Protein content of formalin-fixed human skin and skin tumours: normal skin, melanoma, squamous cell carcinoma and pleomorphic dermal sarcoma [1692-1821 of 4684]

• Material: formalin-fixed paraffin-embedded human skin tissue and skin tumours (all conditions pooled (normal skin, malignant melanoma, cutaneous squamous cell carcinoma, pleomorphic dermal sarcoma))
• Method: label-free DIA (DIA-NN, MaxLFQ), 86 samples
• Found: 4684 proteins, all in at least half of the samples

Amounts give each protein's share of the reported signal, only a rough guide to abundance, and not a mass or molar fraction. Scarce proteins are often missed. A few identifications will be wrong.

1692. Switch-associated protein 70 (SWAP70) [Q9UH65]; 59 ppm, detected in 85 of 86
1693. ATP-binding cassette sub-family F member 3 (ABCF3) [Q9NUQ8]; 59 ppm, detected in 83 of 86
1694. Arf-GAP with Rho-GAP domain, ANK repeat and PH domain-containing protein 1 (ARAP1) [Q96P48]; 59 ppm, detected in 82 of 86
1695. Protein disulfide-isomerase A5 (PDIA5) [Q14554]; 59 ppm, detected in 83 of 86
1696. Golgi-associated plant pathogenesis-related protein 1 (GLIPR2) [Q9H4G4]; 59 ppm, detected in 78 of 86
1697. Malectin (MLEC) [Q14165]; 58 ppm
1698. Keratin, type I cytoskeletal 13 (KRT13) [P13646]; 58 ppm, detected in 45 of 86
1699. Electrogenic aspartate/glutamate antiporter SLC25A12, mitochondrial (SLC25A12) [O75746]; 58 ppm, detected in 80 of 86
1700. Histone H1.1 (H1-1) [Q02539]; 58 ppm, detected in 53 of 86
1701. von Willebrand factor A domain-containing protein 1 (VWA1) [Q6PCB0]; 58 ppm, detected in 85 of 86
1702. Tyrosine-protein kinase CSK (CSK) [P41240]; 58 ppm, detected in 85 of 86
1703. Pescadillo homolog (PES1) [O00541]; 58 ppm, detected in 81 of 86
1704. Grancalcin (GCA) [P28676]; 58 ppm, detected in 73 of 86
1705. Secernin-2 (SCRN2) [Q96FV2]; 58 ppm, detected in 84 of 86
1706. U4/U6 small nuclear ribonucleoprotein Prp31 (PRPF31) [Q8WWY3]; 58 ppm, detected in 80 of 86
1707. DnaJ homolog subfamily C member 13 (DNAJC13) [O75165]; 58 ppm, detected in 85 of 86
1708. Guanine nucleotide-binding protein-like 1 (GNL1) [P36915]; 58 ppm, detected in 78 of 86
1709. Immunoglobulin lambda variable 7-46 (IGLV7-46) [A0A075B6I9]; 58 ppm, detected in 79 of 86
1710. La-related protein 7 (LARP7) [Q4G0J3]; 58 ppm, detected in 63 of 86
1711. Platelet endothelial cell adhesion molecule (PECAM1) [P16284]; 58 ppm, detected in 85 of 86
1712. N-acylneuraminate cytidylyltransferase (CMAS) [Q8NFW8]; 58 ppm, detected in 85 of 86
1713. Phosphopantothenate--cysteine ligase (PPCS) [Q9HAB8]; 58 ppm, detected in 85 of 86
1714. DNA replication licensing factor MCM7 (MCM7) [P33993]; 58 ppm, detected in 85 of 86
1715. Perilipin-1 (PLIN1) [O60240]; 58 ppm, detected in 66 of 86
1716. Pinin (PNN) [Q9H307]; 58 ppm, detected in 83 of 86
1717. Golgi apparatus protein 1 (GLG1) [Q92896]; 58 ppm, detected in 85 of 86
1718. SH3 domain-binding protein 1 (SH3BP1) [Q9Y3L3]; 57 ppm, detected in 81 of 86
1719. Diphosphoinositol polyphosphate phosphohydrolase 1 (NUDT3) [O95989]; 57 ppm, detected in 78 of 86
1720. Transcription elongation factor SPT5 (SUPT5H) [O00267]; 57 ppm, detected in 81 of 86
1721. Tyrosine-protein phosphatase non-receptor type 11 (PTPN11) [Q06124]; 57 ppm, detected in 84 of 86
1722. Heme oxygenase 1 (HMOX1) [P09601]; 57 ppm, detected in 80 of 86
1723. Methionine--tRNA ligase, cytoplasmic (MARS1) [P56192]; 57 ppm, detected in 85 of 86
1724. Tubulointerstitial nephritis antigen-like (TINAGL1) [Q9GZM7]; 57 ppm, detected in 80 of 86
1725. Keratin, type II cytoskeletal 3 (KRT3) [P12035]; 57 ppm, detected in 64 of 86
1726. Protein S100-P (S100P) [P25815]; 57 ppm, detected in 62 of 86
1727. Adapter molecule crk (CRK) [P46108]; 57 ppm, detected in 82 of 86
1728. Hsp70-binding protein 1 (HSPBP1) [Q9NZL4]; 57 ppm, detected in 78 of 86
1729. Dual specificity mitogen-activated protein kinase kinase 3 (MAP2K3) [P46734]; 57 ppm, detected in 84 of 86
1730. ADP-ribosylation factor GTPase-activating protein 2 (ARFGAP2) [Q8N6H7]; 57 ppm, detected in 84 of 86
1731. CAAX prenyl protease 1 homolog (ZMPSTE24) [O75844]; 57 ppm, detected in 84 of 86
1732. 7-dehydrocholesterol reductase (DHCR7) [Q9UBM7]; 57 ppm, detected in 78 of 86
1733. UPF0696 protein C11orf68 (C11orf68) [Q9H3H3]; 57 ppm, detected in 69 of 86
1734. Membrane-bound acylglycerophosphatidylinositol O-acyltransferase MBOAT7 (MBOAT7) [Q96N66]; 57 ppm, detected in 82 of 86
1735. Phospholipase A-2-activating protein (PLAA) [Q9Y263]; 57 ppm, detected in 81 of 86
1736. mRNA turnover protein 4 homolog (MRTO4) [Q9UKD2]; 57 ppm, detected in 73 of 86
1737. V-type proton ATPase subunit D (ATP6V1D) [Q9Y5K8]; 57 ppm, detected in 82 of 86
1738. Cartilage oligomeric matrix protein (COMP) [P49747]; 56 ppm, detected in 70 of 86
1739. Glutathione peroxidase 3 (GPX3) [P22352]; 56 ppm, detected in 81 of 86
1740. GTPase-activating protein and VPS9 domain-containing protein 1 (GAPVD1) [Q14C86]; 56 ppm, detected in 81 of 86
1741. Polypeptide N-acetylgalactosaminyltransferase 2 (GALNT2) [Q10471]; 56 ppm, detected in 79 of 86
1742. Cyclin-dependent kinase 11B (CDK11B) [P21127]; 56 ppm, detected in 81 of 86
1743. Glycerol-3-phosphate phosphatase (PGP) [A6NDG6]; 56 ppm, detected in 79 of 86
1744. N-acetylneuraminate-9-phosphate synthase (NANS) [Q9NR45]; 56 ppm, detected in 84 of 86
1745. Arf-GAP with coiled-coil, ANK repeat and PH domain-containing protein 2 (ACAP2) [Q15057]; 56 ppm, detected in 83 of 86
1746. Signal recognition particle 14 kDa protein (SRP14) [P37108]; 56 ppm, detected in 84 of 86
1747. Nuclear pore complex protein Nup133 (NUP133) [Q8WUM0]; 56 ppm, detected in 80 of 86
1748. Protein S100-A12 (S100A12) [P80511]; 56 ppm, detected in 71 of 86
1749. Guanine nucleotide-binding protein G(I)/G(S)/G(T) subunit beta-2 (GNB2) [P62879]; 56 ppm, detected in 68 of 86
1750. Mitochondrial 10-formyltetrahydrofolate dehydrogenase (ALDH1L2) [Q3SY69]; 56 ppm, detected in 81 of 86
1751. Dehydrogenase/reductase SDR family member 1 (DHRS1) [Q96LJ7]; 56 ppm, detected in 73 of 86
1752. 26S proteasome non-ATPase regulatory subunit 9 (PSMD9) [O00233]; 56 ppm, detected in 77 of 86
1753. Keratin, type I cytoskeletal 27 (KRT27) [Q7Z3Y8]; 56 ppm, detected in 60 of 86
1754. Vitamin K-dependent protein S (PROS1) [P07225]; 56 ppm, detected in 80 of 86
1755. COP9 signalosome complex subunit 6 (COPS6) [Q7L5N1]; 56 ppm, detected in 84 of 86
1756. Haloacid dehalogenase-like hydrolase domain-containing protein 2 (HDHD2) [Q9H0R4]; 56 ppm, detected in 83 of 86
1757. Aladin (AAAS) [Q9NRG9]; 56 ppm, detected in 75 of 86
1758. ER membrane protein complex subunit 2 (EMC2) [Q15006]; 56 ppm, detected in 80 of 86
1759. Signal transducer and activator of transcription 2 (STAT2) [P52630]; 56 ppm, detected in 82 of 86
1760. Nucleoside diphosphate kinase 3 (NME3) [Q13232]; 56 ppm, detected in 79 of 86
1761. 5'-3' exoribonuclease 2 (XRN2) [Q9H0D6]; 56 ppm
1762. KH domain-containing RNA-binding protein QKI (QKI) [Q96PU8]; 56 ppm, detected in 71 of 86
1763. Peptidyl-prolyl cis-trans isomerase D (PPID) [Q08752]; 56 ppm, detected in 84 of 86
1764. Syntaxin-7 (STX7) [O15400]; 56 ppm, detected in 68 of 86
1765. Carboxypeptidase Q (CPQ) [Q9Y646]; 56 ppm, detected in 80 of 86
1766. Ganglioside GM2 activator (GM2A) [P17900]; 55 ppm, detected in 80 of 86
1767. Ubiquitin-associated protein 2-like (UBAP2L) [Q14157]; 55 ppm
1768. Nuclear factor NF-kappa-B p105 subunit (NFKB1) [P19838]; 55 ppm, detected in 83 of 86
1769. NIF3-like protein 1 (NIF3L1) [Q9GZT8]; 55 ppm, detected in 79 of 86
1770. Peptidyl-prolyl cis-trans isomerase H (PPIH) [O43447]; 55 ppm, detected in 82 of 86
1771. Ubiquitin-conjugating enzyme E2 K (UBE2K) [P61086]; 55 ppm, detected in 85 of 86
1772. Latent-transforming growth factor beta-binding protein 2 (LTBP2) [Q14767]; 55 ppm, detected in 81 of 86
1773. Methionine aminopeptidase 1 (METAP1) [P53582]; 55 ppm, detected in 79 of 86
1774. Diphosphomevalonate decarboxylase (MVD) [P53602]; 55 ppm, detected in 84 of 86
1775. Collagen alpha-1(XVII) chain (COL17A1) [Q9UMD9]; 55 ppm, detected in 47 of 86
1776. Small ribosomal subunit protein uS19 (RPS15) [P62841]; 55 ppm, detected in 85 of 86
1777. DNA repair protein RAD50 (RAD50) [Q92878]; 55 ppm, detected in 82 of 86
1778. Kynurenine--oxoglutarate transaminase 3 (KYAT3) [Q6YP21]; 55 ppm, detected in 63 of 86
1779. Ras GTPase-activating-like protein IQGAP2 (IQGAP2) [Q13576]; 55 ppm, detected in 84 of 86
1780. Cytoplasmic dynein 1 light intermediate chain 2 (DYNC1LI2) [O43237]; 55 ppm, detected in 83 of 86
1781. Cell division cycle and apoptosis regulator protein 1 (CCAR1) [Q8IX12]; 55 ppm, detected in 82 of 86
1782. Nuclear pore complex protein Nup160 (NUP160) [Q12769]; 54 ppm, detected in 85 of 86
1783. S-methyl-5'-thioadenosine phosphorylase (MTAP) [Q13126]; 54 ppm, detected in 85 of 86
1784. Protein kinase C and casein kinase substrate in neurons protein 2 (PACSIN2) [Q9UNF0]; 54 ppm, detected in 84 of 86
1785. Tyrosine-protein phosphatase non-receptor type 6 (PTPN6) [P29350]; 54 ppm, detected in 84 of 86
1786. Trafficking protein particle complex subunit 3 (TRAPPC3) [O43617]; 54 ppm, detected in 71 of 86
1787. Transcriptional activator protein Pur-alpha (PURA) [Q00577]; 54 ppm
1788. La-related protein 1 (LARP1) [Q6PKG0]; 54 ppm, detected in 82 of 86
1789. Cathelicidin antimicrobial peptide (CAMP) [P49913]; 54 ppm, detected in 68 of 86
1790. HCLS1-binding protein 3 (HS1BP3) [Q53T59]; 54 ppm
1791. Matrix metalloproteinase-9 (MMP9) [P14780]; 54 ppm, detected in 71 of 86
1792. Endonuclease domain-containing 1 protein (ENDOD1) [O94919]; 54 ppm
1793. Oxysterol-binding protein 1 (OSBP) [P22059]; 54 ppm, detected in 85 of 86
1794. Protein Niban 1 (NIBAN1) [Q9BZQ8]; 54 ppm, detected in 84 of 86
1795. Pleckstrin homology domain-containing family O member 2 (PLEKHO2) [Q8TD55]; 54 ppm, detected in 84 of 86
1796. Cleavage and polyadenylation specificity factor subunit 1 (CPSF1) [Q10570]; 54 ppm, detected in 80 of 86
1797. Guanine nucleotide-binding protein-like 3 (GNL3) [Q9BVP2]; 54 ppm, detected in 84 of 86
1798. H/ACA ribonucleoprotein complex subunit 1 (GAR1) [Q9NY12]; 54 ppm, detected in 78 of 86
1799. Nucleosome assembly protein 1-like 1 (NAP1L1) [P55209]; 54 ppm, detected in 80 of 86
1800. Retinol dehydrogenase 11 (RDH11) [Q8TC12]; 54 ppm, detected in 83 of 86
1801. LIM and senescent cell antigen-like-containing domain protein 1 (LIMS1) [P48059]; 54 ppm, detected in 62 of 86
1802. Complement C1q subcomponent subunit B (C1QB) [P02746]; 53 ppm, detected in 85 of 86
1803. Coagulation factor IX (F9) [P00740]; 53 ppm, detected in 73 of 86
1804. Fermitin family homolog 2 (FERMT2) [Q96AC1]; 53 ppm, detected in 85 of 86
1805. CD209 antigen (CD209) [Q9NNX6]; 53 ppm, detected in 72 of 86
1806. Diablo IAP-binding mitochondrial protein (DIABLO) [Q9NR28]; 53 ppm, detected in 83 of 86
1807. Adenylosuccinate lyase (ADSL) [P30566]; 53 ppm
1808. NADH dehydrogenase [ubiquinone] 1 beta subcomplex subunit 10 (NDUFB10) [O96000]; 53 ppm, detected in 80 of 86
1809. Pre-mRNA-processing factor 6 (PRPF6) [O94906]; 53 ppm, detected in 82 of 86
1810. N-alpha-acetyltransferase 15, NatA auxiliary subunit (NAA15) [Q9BXJ9]; 53 ppm, detected in 84 of 86
1811. U6 snRNA-associated Sm-like protein LSm8 (LSM8) [O95777]; 53 ppm, detected in 84 of 86
1812. Serpin B12 (SERPINB12) [Q96P63]; 53 ppm, detected in 70 of 86
1813. Intercellular adhesion molecule 1 (ICAM1) [P05362]; 53 ppm, detected in 68 of 86
1814. ATP-dependent RNA helicase DDX42 (DDX42) [Q86XP3]; 53 ppm, detected in 82 of 86
1815. Calcineurin B homologous protein 1 (CHP1) [Q99653]; 53 ppm, detected in 83 of 86
1816. Tripeptidyl-peptidase 1 (TPP1) [O14773]; 53 ppm, detected in 82 of 86
1817. Sec1 family domain-containing protein 1 (SCFD1) [Q8WVM8]; 53 ppm, detected in 84 of 86
1818. Exocyst complex component 3 (EXOC3) [O60645]; 53 ppm, detected in 84 of 86
1819. Density-regulated protein (DENR) [O43583]; 53 ppm, detected in 80 of 86
1820. Regulation of nuclear pre-mRNA domain-containing protein 1B (RPRD1B) [Q9NQG5]; 53 ppm, detected in 80 of 86
1821. Polyribonucleotide nucleotidyltransferase 1, mitochondrial (PNPT1) [Q8TCS8]; 53 ppm, detected in 78 of 86